== Vha100-5 (V-type proton ATPase subunit a), Drosophila melanogaster ==

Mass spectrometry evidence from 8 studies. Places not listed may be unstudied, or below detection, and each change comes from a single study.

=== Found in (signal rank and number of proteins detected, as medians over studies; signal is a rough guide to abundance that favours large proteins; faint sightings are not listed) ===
• midgut  rank 420 of 1400 (3 studies, 370 to 840)
• larva  rank 1300 of 5100 (2 studies)
• whole body  rank 2300 of 4900 (2 studies, 1300 to 3200)
• prepupa  rank 4100 of 6900 (1 study)

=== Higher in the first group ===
• POLγ exonuclease-deficient mtDNA mutator vs tamas wild-type control, in fat body of third instar Drosophila melanogaster larvae: 9.2x (n=4)
• heterozygous dilp1 mutation vs mtDNA mutator alone, in whole third instar Drosophila melanogaster larvae: 1.8x (n=4)
• heterozygous tim14 mutation vs mtDNA mutator alone, in whole third instar Drosophila melanogaster larvae: 2.1x (n=4)

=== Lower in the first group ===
• P. entomophila infection (16 h) vs uninfected, in dissected guts of adult male Drosophila melanogaster: 1.6x (n=5)
• P. entomophila infection (16 h) vs uninfected, in dissected guts of adult female Drosophila melanogaster: 2.1x (n=5)
• 0 h RPF vs -4 h RPF, in midguts of w1118 Drosophila melanogaster animals: 2.3x (n=4)